== Sh2d5 (SH2 domain-containing protein 5), Mus musculus [Q8JZW5] ==

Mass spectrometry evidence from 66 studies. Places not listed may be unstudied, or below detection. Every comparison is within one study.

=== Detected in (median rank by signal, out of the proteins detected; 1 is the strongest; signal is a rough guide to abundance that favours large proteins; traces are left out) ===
- striatum | no. 2400 of 6500 (5 studies, 1500 to 3500)
- dentate gyrus | no. 2100 of 4700 (1 study)
- nucleus accumbens | no. 2400 of 5400 (1 study)
- frontal cortex | no. 2500 of 5400 (2 studies)
- thalamus | no. 3400 of 8800 (1 study)
- hippocampus | no. 2600 of 4800 (17 studies, middle half 2200 to 3100)
- prefrontal cortex | no. 2900 of 6200 (3 studies, 2500 to 4100)
- brain | no. 3200 of 6600 (19 studies, middle half 2600 to 3400)
- hypothalamus | no. 3100 of 6300 (3 studies, 2400 to 3900)
- cerebral cortex | no. 3400 of 6800 (5 studies, 2700 to 3900)
- retina | no. 4100 of 6700 (2 studies, 3400 to 4700)
- MIN6 cells | no. 4800 of 8300 (1 study)
- hematopoietic progenitor cells | no. 4500 of 6600 (1 study)
- hippocampal neurons | no. 5000 of 8000 (1 study)
- cortical neurons | no. 5300 of 8600 (1 study)
- primary neurons | no. 6300 of 9200 (1 study)
- liver | no. 7300 of 11000 (1 study)

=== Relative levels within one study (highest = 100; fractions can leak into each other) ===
- brain 100, liver 26, kidney 24
- striatum 100, frontal cortex 93, hippocampus 78, tectum 65, down to cerebellum 19

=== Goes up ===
- FACS-sorted blood progenitor cells from mice | GATA-2 -77 enhancer mutant vs wild type | 1.8-fold (n=3)
- brain of C57BL/6J mice | 4 weeks vs 1 week of age | 3-fold (n=9)
- mouse CD8 T cells activated and expanded in culture for 8 days | Dot1l knockout vs wild type | quantified only in Dot1l KO (n=4)
- mouse CD8 T cells activated and expanded in culture for 8 days | SGC-0946 vs DMSO | 4.4-fold (n=4)
- mouse EPP2 pancreatic cancer cells with doxycycline-induced Cas9 | Elp3 knockout vs control, both with 50 nM rapamycin | 1.5-fold (n=5)
- mouse EPP2 pancreatic cancer cells with doxycycline-induced Cas9 | 50 nM rapamycin (40 h) vs DMSO in Ctu1 knockout cells | 1.6-fold (n=5)
- mouse EPP2 pancreatic cancer cells with doxycycline-induced Cas9 | 50 nM rapamycin (40 h) vs DMSO in Elp3 knockout cells | 1.5-fold (n=5)

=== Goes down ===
- cytoplasmic fraction of bone marrow cells from INR leukemic mice co-cultured with bone marrow endothelial cells | Compound 27 Elovl1 inhibitor (5 days) vs vehicle | 1.9-fold (n=3)

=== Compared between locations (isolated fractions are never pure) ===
- Mus musculus | cerebellum vs frontal cortex | 4.8-fold lower (n=8)
- Mus musculus | kidney vs brain | 4.2-fold lower (n=2)
- Mus musculus | liver vs brain | 3.9-fold lower (n=2)